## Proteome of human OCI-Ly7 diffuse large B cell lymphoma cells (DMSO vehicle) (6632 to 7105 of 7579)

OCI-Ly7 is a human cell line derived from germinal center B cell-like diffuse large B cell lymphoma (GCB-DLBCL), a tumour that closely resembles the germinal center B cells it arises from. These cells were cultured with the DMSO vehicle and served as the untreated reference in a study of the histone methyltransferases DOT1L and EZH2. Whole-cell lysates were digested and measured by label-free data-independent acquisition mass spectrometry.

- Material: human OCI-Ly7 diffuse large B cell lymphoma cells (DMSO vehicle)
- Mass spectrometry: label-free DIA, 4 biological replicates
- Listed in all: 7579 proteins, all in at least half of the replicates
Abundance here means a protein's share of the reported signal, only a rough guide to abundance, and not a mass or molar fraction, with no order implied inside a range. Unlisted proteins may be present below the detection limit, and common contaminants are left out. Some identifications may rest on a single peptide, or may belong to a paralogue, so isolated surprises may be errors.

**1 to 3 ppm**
- ABHD5
- ACY3
- ADAP1
- AGO1
- AGPAT2
- AHDC1
- ALG3
- AMN1
- ANGEL2
- ANKRD49
- ATG9A
- ATP6V1G2
- ATXN7L3
- B4GALT5
- B4GALT7
- B4GAT1
- BCAS4
- BCL3
- BIK
- BRMS1L
- BRWD1
- BTBD1
- C6orf136
- C6orf89
- CCNE2
- CCNL2
- CCNY
- CD55
- CFAP36
- CFAP410
- CHD1
- CMC4
- CNOT6
- COMMD10
- CRY2
- CSNK1G3
- CTTNBP2NL
- CYLD
- CYREN
- DBF4
- DCAF10
- DDHD1
- DGCR2
- DGKE
- DOT1L
- DRAM2
- DYNC2I2
- E2F8
- EP400P1
- ERCC8
- ESRRA/ESRRB
- EXTL2
- FBXO4
- FECH
- FERRY3
- FEZ2
- FOXRED2
- FUCA1
- GLRX2
- GLT8D1
- GLYATL2
- GNPTG
- GPT2
- GRK3
- HBEGF
- HELB
- HELZ2
- HERPUD2
- HIC2
- HID1
- HMBOX1
- HROB
- HSF2
- IDNK
- IFRD1
- IFT22
- INVS
- JMY
- JRK
- KCNQ5
- KCTD18
- KHK
- KLHL18
- KLHL9/KLHL13
- KXD1
- LACC1
- LMF1
- MAG
- MAML1
- MAPK7
- MARCHF6
- MARCHF9
- MCM8
- MED31
- MFSD10
- MFSD14B
- MFSD6
- MINK1
- MLLT10
- MON1A
- MTG2
- MUS81
- MYB
- MYL4
- N4BP2
- NDRG1
- NEIL1
- NEO1
- NR1H2/NR1H3
- NXN
- OCC1
- OGFOD3
- PANK3
- PAQR4
- PCDHA4
- PCMTD2
- PDLIM2
- PFKFB4
- PHF1
- PIGQ
- PIK3C2B
- PIK3R2
- PITX1
- PKNOX1
- PLEKHM2
- PLPP6
- POLR3H
- POMGNT1
- POMK
- PPFIA3
- PPP1R35
- PRPF40B
- PTDSS2
- PTK2
- PVRIG
- RCE1
- REXO1
- RHOC
- RLIM
- RMND1
- RNF126
- RNF141
- RNF168
- RNF6
- RTTN
- RUFY3
- RUNDC1
- RYBP
- S100A8
- SCAP
- SCYL3
- SEMA4B
- SLC25A51/SLC25A52
- SLC25A53
- SLC35B4
- SLC39A10
- SLC39A11
- SLC41A3/SLC41A1/SLC41A2
- SLC9A1
- SMIM20
- SMUG1
- SNAPC2
- SNAPC3
- SNAPC4
- SNN
- SNRNP35
- SNX29
- SP2
- SPA17
- SPHK2
- SPI1
- SPRYD3
- ST13P4
- ST3GAL1
- STARD10
- STARD3
- STARD4
- SUSD3
- TANK
- TCF19
- TEDC1
- TFDP2
- TFDP3
- TLR10
- TMEM131
- TMEM181
- TMEM65
- TP63
- TREML2
- TRMT2B
- TRPM4
- TTYH3
- TUG1
- TXNDC16
- UBE2J2
- UBR3
- UNC119
- USP42
- USP6NL
- VKORC1
- VPS13B
- WASHC2C
- YAE1
- YAF2
- ZBTB7A
- ZBTB9
- ZC3H10
- ZFX/ZFY
- ZKSCAN1
- ZNF100
- ZNF215
- ZNF511
- ZNF532
- ZNF589
- ZNF652
- ZNF700/ZNF69

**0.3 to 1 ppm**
- ABAT
- ABCC5
- ABCD4
- ABHD18
- ABHD3
- ADCY7
- ADGRE4P
- AGTPBP1
- ALG9
- ANKLE1
- ANKRD16
- AP5B1
- APBA3
- APBB1
- APH1B
- APOBR
- ARHGAP18
- ARL5A
- ARLN
- ASB1
- ATE1
- ATP5PF
- ATRIP
- B4GALT6
- BCDIN3D
- BIN2
- BMPR2
- BRF2
- BRPF3
- BTBD10
- BTRC
- C14orf93
- C1GALT1C1
- C1orf198
- C6orf120
- CAMKMT
- CAMP
- CCDC28A
- CCDC69
- CCDC71
- CCDC82
- CCHCR1
- CCNYL1/CCNY
- CD82
- CDC42SE2
- CDKN2AIPNL
- CEP120
- CEP164
- CEP290
- CEP72
- CEP95
- CHD6
- CHML
- CHPF
- CHRNA1
- CHST12
- CLCN6
- CLSTN3
- COMMD6
- CR2
- CSPP1
- CTNNB1
- CUL9/CUL7
- CXXC5
- DDR1
- DERL3
- DGAT1
- DMTF1
- DNAJC14
- DPYSL4
- DTWD2
- E2F3
- E2F6
- EID2
- EIF5A2
- ERCC6
- ERN1
- ETV3
- EVI2A
- FAAP24
- FADS3
- FAM234A
- FAM3A
- FBP1
- FBXL19
- FBXL8
- FBXW8
- FCGRT
- FGFR1
- FITM2
- FKRP
- FLCN
- FOXN3
- GALNT10
- GATAD1
- GCNT1
- GFER
- GFOD1
- GIGYF1
- GTDC1
- HEATR5A
- HIGD1C/HIGD1A
- HLA-DQA1
- HOMEZ
- ID3
- IFT122
- IFT81
- IL1RAP
- IL21R
- INPP4A
- ITGA3
- IVNS1ABP
- JARID2
- JMJD7
- JUNB
- KAT2B
- KCNN4
- KCTD1/KCTD21
- KDM5D
- KIAA1586
- KIF16B
- KLF12
- KLHL22
- KLHL42
- KRT19/KRT13
- LAPTM4B
- LAT2
- LMO3/LMO1
- LPCAT4
- LRRC1
- LRRC28
- LRRC45
- LSM10
- MAP3K5
- MAPDA
- MAPK9/MAPK10
- MCOLN1
- MEX3D
- MFGE8
- MFSD14A
- MFSD3
- MFSD8
- MIIP
- MPEG1
- MPHOSPH9
- MTMR3
- N4BP3
- NAB2
- NCKAP5L
- NCOA1
- NEDD9
- NEU3
- NIPA1
- NOTCH1
- NUDT4B/NUDT4
- NUDT8
- OGG1
- OLFML2A
- PACS2
- PAPSS2
- PCNX3
- PCTP
- PDE4A
- PDE7A
- PDZD8
- PER1
- PEX10
- PFKFB3
- PHLDB3
- PIEZO1
- PIGO
- PLEKHA8/PLEKHA8P1
- PLEKHB1
- PMS2P11
- POLL
- PTPMT1
- PTPRJ
- RAB28
- RASGRP3
- RASSF3
- RELL1
- REPIN1
- RGP1
- RIMS3
- RNF146
- RNF34
- RPS6KA4
- RPS6KB2
- SAMD4B
- SCML4
- SCNM1
- SERHL2
- SETD5/KMT2E
- SFT2D3
- SHC2
- SIPA1L1
- SKI
- SLC11A2
- SLC12A6/SLC12A4
- SLC25A38
- SLC30A1
- SLC35F5
- SLCO3A1
- SMPD1
- SMURF2
- SNRK
- SOCS1
- SPNS1
- SPPL3
- ST3GAL2
- ST6GALNAC4
- STYX
- SZT2
- TBC1D2
- TCEA2
- TCHP
- TENT2
- TFPT
- TMCO6
- TMEM242
- TMEM248
- TMEM50A
- TRAF3IP2
- TRAK1
- TRAPPC10
- TRERF1
- TRIM14
- TRIM23
- TRIM3
- TSPYL2
- TTC17
- TTC21B
- TTLL4
- UBE3B
- UEVLD
- ULK3
- UQCC4
- VAV3
- VPS54
- WDR19
- WDR20
- YBX2
- YY1AP1
- ZBED4
- ZER1
- ZFAND3
- ZFP64
- ZFYVE27
- ZGRF1
- ZHX3
- ZMAT5
- ZNF174
- ZNF200
- ZNF319
- ZNF407
- ZNF629
- ZNF710
- ZNF738